Sus scrofa UEVLD, UEV and lactate/malate dehyrogenase domains [A0A4X1T5Q2]

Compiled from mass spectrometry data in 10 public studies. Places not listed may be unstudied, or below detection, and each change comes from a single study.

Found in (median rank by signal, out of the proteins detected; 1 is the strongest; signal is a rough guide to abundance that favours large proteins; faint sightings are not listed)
* pancreatic ductal organoids: rank 2300 of 8300 (1 study)
* artery: rank 1300 of 2100 (1 study)
* cecum: rank 2000 of 3500 (1 study)
* duodenum: rank 2000 of 3500 (1 study)
* distal colon: rank 2000 of 3200 (1 study)
* pituitary gland: rank 2800 of 6400 (1 study)
* pancreas: rank 3100 of 6500 (2 studies, 2000 to 4200)
* anterior pituitary cells: rank 3300 of 6400 (1 study)
* endometrium: rank 3400 of 5100 (1 study)
* lung: rank 3900 of 6100 (1 study)

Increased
* 6 months vs 0 months old, large-body Lijiang pigs — longissimus dorsi muscle of large-body Lijiang pigs — 2.1-fold (n=3)
* 6 months vs 0 months old, small-body Lijiang pigs — longissimus dorsi muscle of small-body Lijiang pigs — 1.6-fold (n=3)

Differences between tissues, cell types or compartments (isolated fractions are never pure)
* jejunum vs proximal colon — gastrointestinal mucus of adult pig — 1.3-fold lower (n=3)